Integrator complex subunit 15 (IntS15) in Drosophila melanogaster

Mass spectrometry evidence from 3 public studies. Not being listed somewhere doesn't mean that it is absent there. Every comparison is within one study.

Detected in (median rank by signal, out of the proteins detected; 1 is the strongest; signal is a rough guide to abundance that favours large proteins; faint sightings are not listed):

* S2R+ cells	rank 2400 of 4200 (1 study)

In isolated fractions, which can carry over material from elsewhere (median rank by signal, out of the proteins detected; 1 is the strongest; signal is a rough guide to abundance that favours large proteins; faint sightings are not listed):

* embryo, nucleus	rank 510 of 3600 (1 study)

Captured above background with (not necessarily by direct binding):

* anti-FLAG pull-downs from nuclear extracts of Drosophila S2 cells | FLAG-dIntS13 wild-type pull-down vs naive cells pull-down | 20× (n=3)